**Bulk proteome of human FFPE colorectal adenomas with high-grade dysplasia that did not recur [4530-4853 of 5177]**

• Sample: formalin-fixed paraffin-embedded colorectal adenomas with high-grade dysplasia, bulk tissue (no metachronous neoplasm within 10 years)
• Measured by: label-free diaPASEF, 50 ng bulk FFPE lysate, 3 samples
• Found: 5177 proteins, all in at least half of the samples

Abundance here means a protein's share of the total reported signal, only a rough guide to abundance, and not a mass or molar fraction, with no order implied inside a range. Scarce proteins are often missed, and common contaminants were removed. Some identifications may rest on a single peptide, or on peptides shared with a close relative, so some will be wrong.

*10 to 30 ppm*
gene_name,accession,protein_name
A0A1W2PRB8,A0A1W2PRB8,Cofactor required for Sp1 transcriptional activation subunit 6
AACS,Q86V21,Acetoacetyl-CoA synthetase
AAK1,A0A096LP25,AP2-associated protein kinase 1
ABCD1,P33897,ATP-binding cassette sub-family D member 1
ACAP2,Q15057,"Arf-GAP with coiled-coil, ANK repeat and PH domain-containing protein 2"
ACOX2,Q99424,Peroxisomal acyl-coenzyme A oxidase 2
ACP3,P15309,Prostatic acid phosphatase
ACYP1,G3V2U7,Acylphosphatase
ADH6,P28332,Alcohol dehydrogenase 6
AKAP12,Q02952,A-kinase anchor protein 12
AKT1S1,Q96B36,Proline-rich AKT1 substrate 1
ALDH3A1,P30838,"Aldehyde dehydrogenase, dimeric NADP-preferring"
ALKBH5,Q6P6C2,RNA demethylase ALKBH5
AMDHD2,Q9Y303,N-acetylglucosamine-6-phosphate deacetylase
AMPD3,Q01432,AMP deaminase 3
ANAPC5,Q9UJX4,Anaphase-promoting complex subunit 5
AP4B1,Q9Y6B7,AP-4 complex subunit beta-1
ARHGAP32,A7KAX9,Rho GTPase-activating protein 32
ARHGEF12,Q9NZN5,Rho guanine nucleotide exchange factor 12
ARID4A,P29374,AT-rich interactive domain-containing protein 4A
ASCC1,Q8N9N2,Activating signal cointegrator 1 complex subunit 1
ASF1A,Q9Y294,Histone chaperone ASF1A
ATG16L1,Q676U5,Autophagy-related protein 16-1
ATL2,Q8NHH9,Atlastin-2
ATP11B,Q9Y2G3,Phospholipid-transporting ATPase IF
ATRX,P46100,Transcriptional regulator ATRX
B4GALT4,O60513,"Beta-1,4-galactosyltransferase 4"
BAG5,Q9UL15,BAG family molecular chaperone regulator 5
BLOC1S1,P78537,Biogenesis of lysosome-related organelles complex 1 subunit 1
BRI3BP,Q8WY22,BRI3-binding protein
BUD23,O43709,18S rRNA (guanine-N(7))-methyltransferase
C19orf25,Q9UFG5,UPF0449 protein C19orf25
C1GALT1,Q9NS00,Glycoprotein-N-acetylgalactosamine 3-beta-galactosyltransferase 1
C4orf33,Q8N1A6,UPF0462 protein C4orf33
C8B,P07358,Complement component C8 beta chain
CALML4,Q96GE6,Calmodulin-like protein 4
CAMK1D,Q8IU85,Calcium/calmodulin-dependent protein kinase type 1D
CASP10,Q92851,Caspase-10
CCNY,Q8ND76,Cyclin-Y
CD14,P08571,Monocyte differentiation antigen CD14
CD99,H7C2F2,
CDH13,P55290,Cadherin-13
CEP43,O95684,Centrosomal protein 43
CETN2,P41208,Centrin-2
CGREF1,Q99674,Cell growth regulator with EF hand domain protein 1
CHCHD4,Q8N4Q1,Mitochondrial intermembrane space import and assembly protein 40
CHKB,Q9Y259,Choline/ethanolamine kinase
CHMP5,Q9NZZ3,Charged multivesicular body protein 5
CIZ1,Q9ULV3,Cip1-interacting zinc finger protein
CKS1B,Q5T179,Cyclin-dependent kinases regulatory subunit
CLN6,Q9NWW5,Ceroid-lipofuscinosis neuronal protein 6
CNOT6L,Q96LI5,CCR4-NOT transcription complex subunit 6-like
COL17A1,Q9UMD9,Collagen alpha-1(XVII) chain
COL5A2,P05997,Collagen alpha-2(V) chain
COMMD4,Q9H0A8,COMM domain-containing protein 4
COPS7B,Q9H9Q2,COP9 signalosome complex subunit 7b
COQ3,Q9NZJ6,"Ubiquinone biosynthesis O-methyltransferase, mitochondrial"
CPSF4,O95639,Cleavage and polyadenylation specificity factor subunit 4
CTSH,P09668,Pro-cathepsin H
CUSTOS,Q96C57,Protein CUSTOS
CYBC1,Q9BQA9,Cytochrome b-245 chaperone 1
CYFIP2,E7EVJ5,Cytoplasmic FMR1-interacting protein
DAB2IP,Q5VWQ8,Disabled homolog 2-interacting protein
DAPK2,Q9UIK4,Death-associated protein kinase 2
DCP1A,Q9NPI6,mRNA-decapping enzyme 1A
DDX31,F8WAJ0,
DENND1A,Q8TEH3,DENN domain-containing protein 1A
DHPS,P49366,Deoxyhypusine synthase
DHX38,Q92620,Pre-mRNA-splicing factor ATP-dependent RNA helicase PRP16
DHX40,Q8IX18,Probable ATP-dependent RNA helicase DHX40
DNAJB6,O75190,DnaJ homolog subfamily B member 6
DNAJC21,Q5F1R6,DnaJ homolog subfamily C member 21
DOCK11,A6NIW2,Dedicator of cytokinesis 11
DOCK2,Q92608,Dedicator of cytokinesis protein 2
DOCK9,Q9BZ29,Dedicator of cytokinesis protein 9
DPP8,Q6V1X1,Dipeptidyl peptidase 8
EED,O75530,Polycomb protein EED
EHMT1,Q9H9B1,Histone-lysine N-methyltransferase EHMT1
EIF2AK4,Q9P2K8,eIF-2-alpha kinase GCN2
EIF2D,P41214,Eukaryotic translation initiation factor 2D
ELOA,A0A024RAC6,
EML1,O00423,Echinoderm microtubule-associated protein-like 1
EP400,Q96L91,E1A-binding protein p400
ERBB3,P21860,Receptor tyrosine-protein kinase erbB-3
ERCC2,P18074,General transcription and DNA repair factor IIH helicase subunit XPD
FAM110C,Q1W6H9,Protein FAM110C
FAM120B,A0A0D9SEJ5,Constitutive coactivator of peroxisome proliferator-activated receptor gamma
FAM50A,Q14320,Protein FAM50A
FAM83F,Q8NEG4,Protein FAM83F
FARP2,O94887,"FERM, ARHGEF and pleckstrin domain-containing protein 2"
FBLIM1,Q8WUP2,Filamin-binding LIM protein 1
FBXO7,Q9Y3I1,F-box only protein 7
GATA6,Q92908,Transcription factor GATA-6
GFER,H3BRW3,"Growth factor, augmenter of liver regeneration"
GFPT2,O94808,Glutamine--fructose-6-phosphate aminotransferase [isomerizing] 2
GGT1,E7ET76,Gamma-glutamyltransferase 1
GLMN,Q92990,Glomulin
GOLT1B,Q9Y3E0,Vesicle transport protein GOT1B
GPATCH8,Q9UKJ3,G patch domain-containing protein 8
GSK3A,P49840,Glycogen synthase kinase-3 alpha
GSTZ1,A0A0C4DFM0,Maleylacetoacetate isomerase
GTF2A1,P52655,Transcription initiation factor IIA subunit 1
GUF1,Q8N442,"Translation factor GUF1, mitochondrial"
HCCS,P53701,Holocytochrome c-type synthase
hCG_1984214,I3L0E3,Small ribosomal subunit protein uS17m
HEATR3,Q7Z4Q2,HEAT repeat-containing protein 3
HEATR5B,Q9P2D3,HEAT repeat-containing protein 5B
HELZ2,Q9BYK8,3'-5' exoribonuclease HELZ2
HK3,P52790,Hexokinase-3
HPF1,Q9NWY4,Histone PARylation factor 1
HSD17B7,P56937,3-keto-steroid reductase/17-beta-hydroxysteroid dehydrogenase 7
HSPA12A,O43301,Heat shock 70 kDa protein 12A
IFI30,P13284,Gamma-interferon-inducible lysosomal thiol reductase
IGHV3-74,A0A0B4J1X5,Immunoglobulin heavy variable 3-74
IGHV5-51,A0A0C4DH38,Immunoglobulin heavy variable 5-51
IGKV1D-33,P01593,Immunoglobulin kappa variable 1D-33
IRF6,O14896,Interferon regulatory factor 6
ITCH,Q96J02,E3 ubiquitin-protein ligase Itchy homolog
ITGB3,P05106,Integrin beta-3
ITGB6,E9PEE8,Integrin beta
ITM2C,Q9NQX7,Integral membrane protein 2C
ITSN2,Q9NZM3,Intersectin-2
KDM2A,Q9Y2K7,Lysine-specific demethylase 2A
KIF13A,A0A1B0GUA8,Kinesin family member 13A
KYNU,Q16719,Kynureninase
LGALS7,P47929,Galectin-7
LGALSL,Q3ZCW2,Galectin-related protein
LIMD1,Q9UGP4,LIM domain-containing protein 1
LIPA,P38571,Lysosomal acid lipase/cholesteryl ester hydrolase
LPGAT1,Q92604,Acyl-CoA:lysophosphatidylglycerol acyltransferase 1
LRCH4,O75427,Leucine-rich repeat and calponin homology domain-containing protein 4
LUC7L,Q9NQ29,Putative RNA-binding protein Luc7-like 1
MAIP1,Q8WWC4,"m-AAA protease-interacting protein 1, mitochondrial"
MAOB,P27338,Amine oxidase [flavin-containing] B
MAPK10,Q499Y8,Stress-activated protein kinase JNK
MCM3AP,O60318,Germinal-center associated nuclear protein
MCRIP1,C9JLW8,Mapk-regulated corepressor-interacting protein 1
MED13,Q9UHV7,Mediator of RNA polymerase II transcription subunit 13
MED15,Q96RN5,Mediator of RNA polymerase II transcription subunit 15
MED25,Q71SY5,Mediator of RNA polymerase II transcription subunit 25
MED6,O75586,Mediator of RNA polymerase II transcription subunit 6
MEF2D,Q14814,Myocyte-specific enhancer factor 2D
METTL13,Q8N6R0,eEF1A lysine and N-terminal methyltransferase
METTL17,Q9H7H0,"Ribosome assembly protein METTL17, mitochondrial"
MFN1,Q8IWA4,Mitofusin-1
MGAT2,Q10469,"Alpha-1,6-mannosyl-glycoprotein 2-beta-N-acetylglucosaminyltransferase"
MLST8,Q9BVC4,Target of rapamycin complex subunit LST8
MMGT1,Q8N4V1,ER membrane protein complex subunit 5
MPDU1,O75352,Mannose-P-dolichol utilization defect 1 protein
MSL1,J3KSZ8,Male-specific lethal 1 homolog
MSMO1,Q15800,Methylsterol monooxygenase 1
MT-ATP6,P00846,ATP synthase F(0) complex subunit a
MT-CO3,P00414,Cytochrome c oxidase subunit 3
MTA3,Q9BTC8,Metastasis-associated protein MTA3
MTFMT,Q96DP5,"Methionyl-tRNA formyltransferase, mitochondrial"
MTMR11,A4FU01,Myotubularin-related protein 11
MTMR3,Q13615,"Phosphatidylinositol-3,5-bisphosphate 3-phosphatase MTMR3"
MVK,Q03426,Mevalonate kinase
MXRA5,Q9NR99,Matrix-remodeling-associated protein 5
NAXE,Q8NCW5,NAD(P)H-hydrate epimerase
NBEA,Q8NFP9,Neurobeachin
NCKAP1L,P55160,Nck-associated protein 1-like
NDE1,Q9NXR1,Nuclear distribution protein nudE homolog 1
NDRG3,Q9UGV2,Protein NDRG3
NDUFS5,O43920,NADH dehydrogenase [ubiquinone] iron-sulfur protein 5
NECTIN4,Q96NY8,Nectin-4
NEDD1,Q8NHV4,Protein NEDD1
NEK3,P51956,Serine/threonine-protein kinase Nek3
NEXN,Q0ZGT2,Nexilin
NF1,P21359,Neurofibromin
NFATC2IP,Q8NCF5,NFATC2-interacting protein
NIPA1,Q7RTP0,Magnesium transporter NIPA1
NKTR,P30414,NK-tumor recognition protein
NLRP2,A0A0G2JPQ2,NLR family pyrin domain containing 2
NME6,A0A0C4DG91,
NMNAT3,Q96T66,Nicotinamide/nicotinic acid mononucleotide adenylyltransferase 3
NOC2L,Q9Y3T9,Nucleolar complex protein 2 homolog
NOC3L,Q8WTT2,Nucleolar complex protein 3 homolog
NOL8,Q76FK4,Nucleolar protein 8
NPM3,O75607,Nucleoplasmin-3
NSMCE4A,Q9NXX6,Non-structural maintenance of chromosomes element 4 homolog A
NUDT1,P36639,Oxidized purine nucleoside triphosphate hydrolase
NUDT8,Q8WV74,Mitochondrial coenzyme A diphosphatase NUDT8
NUTF2,P61970,Nuclear transport factor 2
NVL,O15381,Nuclear valosin-containing protein-like
NXPE1,Q8N323,NXPE family member 1
OMA1,Q96E52,"Metalloendopeptidase OMA1, mitochondrial"
OSBPL9,Q96SU4,Oxysterol-binding protein-related protein 9
OXSM,Q9NWU1,"3-oxoacyl-[acyl-carrier-protein] synthase, mitochondrial"
PADI4,Q9UM07,Protein-arginine deiminase type-4
PALS2,Q9NZW5,Protein PALS2
PANK1,Q8TE04,Pantothenate kinase 1
PCID2,Q5JVF3,PCI domain-containing protein 2
PDE4DIP,A0A075B749,Phosphodiesterase 4D interacting protein
PDE6D,O43924,"Retinal rod rhodopsin-sensitive cGMP 3',5'-cyclic phosphodiesterase subunit delta"
PELO,Q9BRX2,Protein pelota homolog
PEX14,O75381,Peroxisomal membrane protein PEX14
PFDN5,Q99471,Prefoldin subunit 5
PGAP4,Q9BRR3,GPI-N-acetylgalactosamine transferase PGAP4
PIP4K2A,P48426,Phosphatidylinositol 5-phosphate 4-kinase type-2 alpha
PKP1,Q13835,Plakophilin-1
PLEKHJ1,K7EIZ3,Sesquipedalian
PLOD2,E7ETU9,"Procollagen-lysine,2-oxoglutarate 5-dioxygenase 2"
PODXL,O00592,Podocalyxin
POLR1G,O15446,DNA-directed RNA polymerase I subunit RPA34
POLR2C,P19387,DNA-directed RNA polymerase II subunit RPB3
PON1,P27169,Serum paraoxonase/arylesterase 1
PPIC,P45877,Peptidyl-prolyl cis-trans isomerase C
PPP1R10,Q96QC0,Serine/threonine-protein phosphatase 1 regulatory subunit 10
PPP1R11,O60927,E3 ubiquitin-protein ligase PPP1R11
PPP1R9B,Q96SB3,Neurabin-2
PPP4R2,Q9NY27,Serine/threonine-protein phosphatase 4 regulatory subunit 2
PRKAR1B,P31321,cAMP-dependent protein kinase type I-beta regulatory subunit
PRKCD,Q05655,Protein kinase C delta type
PRPF38A,Q8NAV1,Pre-mRNA-splicing factor 38A
PRPF38B,Q5VTL8,Pre-mRNA-splicing factor 38B
PRPF39,Q86UA1,Pre-mRNA-processing factor 39
PTBP2,Q9UKA9,Polypyrimidine tract-binding protein 2
PTDSS1,P48651,Phosphatidylserine synthase 1
PTPN3,P26045,Tyrosine-protein phosphatase non-receptor type 3
PXN,P49023,Paxillin
QPRT,Q15274,Nicotinate-nucleotide pyrophosphorylase [carboxylating]
QRSL1,Q9H0R6,"Glutamyl-tRNA(Gln) amidotransferase subunit A, mitochondrial"
RAB33B,Q9H082,Ras-related protein Rab-33B
RAB44,Q7Z6P3,Ras-related protein Rab-44
RBBP6,Q7Z6E9,E3 ubiquitin-protein ligase RBBP6
RBMXL1,Q96E39,"RNA binding motif protein, X-linked-like-1"
RCC1L,Q96I51,RCC1-like G exchanging factor-like protein
RDX,P35241,Radixin
REEP4,E5RGS2,Receptor expression-enhancing protein
REPS1,Q96D71,RalBP1-associated Eps domain-containing protein 1
RFTN1,Q14699,Raftlin
RIPK1,Q13546,Receptor-interacting serine/threonine-protein kinase 1
RNF170,Q96K19,E3 ubiquitin-protein ligase RNF170
RNF20,Q5VTR2,E3 ubiquitin-protein ligase BRE1A
RNF214,Q8ND24,RING finger protein 214
RPP25L,Q8N5L8,Ribonuclease P protein subunit p25-like protein
RTF2,Q9BY42,Replication termination factor 2
RUNDC1,Q96C34,RUN domain-containing protein 1
SAMD9,Q5K651,Sterile alpha motif domain-containing protein 9
SCAF11,Q99590,Protein SCAF11
SCD,O00767,Stearoyl-CoA desaturase
SCLY,A0A0A0MQU4,Selenocysteine lyase
SEC61G,P60059,Protein transport protein Sec61 subunit gamma
SELENOS,E9PN30,Selenoprotein S
SEPSECS,Q9HD40,O-phosphoseryl-tRNA(Sec) selenium transferase
SEPTIN10,Q9P0V9,Septin-10
SEPTIN6,Q14141,Septin-6
SERPINF1,P36955,Pigment epithelium-derived factor
SETD3,Q86TU7,Actin-histidine N-methyltransferase
SFT2D3,Q587I9,Vesicle transport protein SFT2C
SHC1,P29353,SHC-transforming protein 1
SHROOM3,Q8TF72,Protein Shroom3
SLC29A1,Q99808,Equilibrative nucleoside transporter 1
SLC30A6,Q6NXT4,Zinc transporter 6
SLC39A14,Q15043,Metal cation symporter ZIP14
SLC4A1AP,Q9BWU0,Kanadaptin
SLFN5,Q08AF3,Schlafen family member 5
SMAP,O00193,Small acidic protein
SMC6,Q96SB8,Structural maintenance of chromosomes protein 6
SMG9,Q9H0W8,Nonsense-mediated mRNA decay factor SMG9
SMPDL3B,F8VWW8,Sphingomyelin phosphodiesterase acid like 3B
SNIP1,Q8TAD8,Smad nuclear-interacting protein 1
SNRPC,A0A0A0MRR7,U1 small nuclear ribonucleoprotein C
SNX30,Q5VWJ9,Sorting nexin-30
SP3,Q02447,Transcription factor Sp3
SPAG1,Q07617,Sperm-associated antigen 1
SRBD1,Q8N5C6,S1 RNA-binding domain-containing protein 1
ST6GALNAC6,Q969X2,"Alpha-N-acetylgalactosaminide alpha-2,6-sialyltransferase 6"
STAM,Q92783,Signal transducing adapter molecule 1
STX10,K7ELY2,Syntaxin 10
STX18,Q9P2W9,Syntaxin-18
STX5,Q13190,Syntaxin-5
STX6,O43752,Syntaxin-6
SYAP1,Q96A49,Synapse-associated protein 1
SYNPO,Q8N3V7,Synaptopodin
TBC1D10B,Q4KMP7,TBC1 domain family member 10B
TBC1D13,Q9NVG8,TBC1 domain family member 13
TBC1D22B,Q9NU19,TBC1 domain family member 22B
TCEAL4,Q96EI5,Transcription elongation factor A protein-like 4
TCF12,Q99081,Transcription factor 12
THAP4,Q8WY91,Peroxynitrite isomerase THAP4
THSD4,Q6ZMP0,Thrombospondin type-1 domain-containing protein 4
TLE3,F5H7D6,
TM9SF1,O15321,Transmembrane 9 superfamily member 1
TMEM201,Q5SNT2,Transmembrane protein 201
TMPPE,Q6ZT21,Transmembrane protein with metallophosphoesterase domain
TNS2,Q63HR2,Tensin-2
TOP3B,O95985,DNA topoisomerase 3-beta-1
TOR3A,Q9H497,Torsin-3A
TOX4,O94842,TOX high mobility group box family member 4
TPBG,Q13641,Trophoblast glycoprotein
TPP1,O14773,Tripeptidyl-peptidase 1
TRIM72,Q6ZMU5,Tripartite motif-containing protein 72
TRIP13,Q15645,Pachytene checkpoint protein 2 homolog
TRMT1L,Q7Z2T5,tRNA (guanine(27)-N(2))-dimethyltransferase
TSC22D4,Q9Y3Q8,TSC22 domain family protein 4
TTC4,O95801,Tetratricopeptide repeat protein 4
TXLNA,P40222,Alpha-taxilin
UBAC2,Q8NBM4,Ubiquitin-associated domain-containing protein 2
UBFD1,H3BRL3,Ubiquitin domain-containing protein UBFD1
UEVLD,Q8IX04,Ubiquitin-conjugating enzyme E2 variant 3
UGT1A10,Q9HAW8,UDP-glucuronosyltransferase 1A10
UNC119B,A6NIH7,Protein unc-119 homolog B
UPF2,Q9HAU5,Regulator of nonsense transcripts 2
UQCC1,B1AKV2,Ubiquinol-cytochrome c reductase complex assembly factor 1
UQCC2,Q9BRT2,Ubiquinol-cytochrome c reductase complex assembly factor 2
UXT,Q9UBK9,Protein UXT
VIRMA,Q69YN4,Protein virilizer homolog
VPS37A,Q8NEZ2,Vacuolar protein sorting-associated protein 37A
VPS53,Q5VIR6,Vacuolar protein sorting-associated protein 53 homolog
WDR26,Q9H7D7,WD repeat-containing protein 26
WDR4,P57081,tRNA (guanine-N(7)-)-methyltransferase non-catalytic subunit WDR4
WDR74,Q6RFH5,WD repeat-containing protein 74
XRN1,Q8IZH2,5'-3' exoribonuclease 1
YIPF5,Q969M3,Protein YIPF5
YY2,O15391,Transcription factor YY2
ZC3H13,Q5T200,Zinc finger CCCH domain-containing protein 13
ZFP36L2,P47974,mRNA decay activator protein ZFP36L2
ZHX2,Q9Y6X8,Zinc fingers and homeoboxes protein 2
ZMYM3,Q14202,Zinc finger MYM-type protein 3
ZNF511,Q8NB15,Zinc finger protein 511
ZNF598,Q86UK7,E3 ubiquitin-protein ligase ZNF598
ZNF622,Q969S3,Cytoplasmic 60S subunit biogenesis factor ZNF622